**Ficolin-2 (Fcn2) in Mus musculus**

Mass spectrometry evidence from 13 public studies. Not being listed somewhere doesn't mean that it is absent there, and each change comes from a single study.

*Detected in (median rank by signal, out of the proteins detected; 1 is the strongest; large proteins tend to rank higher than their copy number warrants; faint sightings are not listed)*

Hoxb8-derived neutrophils [#1100 of 3900 (1 study)]
bone marrow neutrophils [#1200 of 4000 (3 studies, 1100 to 1400)]
pelvis [#1600 of 6100 (1 study)]
forearm bone [#1700 of 6400 (1 study)]
femur [#1700 of 6200 (1 study)]
lung neutrophils [#1400 of 4000 (2 studies, 1200 to 1600)]
blood myeloid cells [#1700 of 6000 (1 study)]
calvaria [#1600 of 4600 (1 study)]
synovial fluid cells [#1600 of 3100 (1 study)]
lineage-negative bone marrow cells [#1900 of 4000 (1 study)]
blood progenitor cells [#3400 of 8300 (1 study)]
Hoxb8 progenitor cells [#2900 of 4800 (1 study)]

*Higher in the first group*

neutrophils differentiated from mouse Hoxb8 cells for 4 days vs mouse Hoxb8 cell-derived progenitors, before differentiation | day 4 neutrophils vs day 0 progenitors, control cells | 4.6x (n=3)

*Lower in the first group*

FACS-sorted blood progenitor cells from mice | GATA-2 -77 enhancer mutant vs wild type | 11x (n=3)
membrane fraction of bone marrow cells from INR leukemic mice cultured ex vivo | methyl beta-cyclodextrin (24 h) vs vehicle | 3.8x (n=3)
leukemia stem cell-enriched GFP+Kit+ bone marrow cells from mice transplanted with LSK cells transduced with an oncogene | AML1-ETO-driven vs MLL-AF9-driven leukemia | 3.8x (n=4)
spleen of C57BL/6J mice | 4 weeks vs 1 week of age | 2.7x (n=10)